## Chlorocebus sabaeus A0A0D9SC11 (TATA-box binding protein associated factor 9)

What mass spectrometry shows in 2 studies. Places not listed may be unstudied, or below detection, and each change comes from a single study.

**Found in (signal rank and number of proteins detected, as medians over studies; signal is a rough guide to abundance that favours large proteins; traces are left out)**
COS-7 cells	no. 2500 of 7900 (1 study)
Vero E6 cells	no. 2600 of 6100 (1 study)
Vero E6 cells (Chlorocebus sabaeus with Severe acute respiratory syndrome coronavirus 2)	no. 2900 of 6100 (1 study)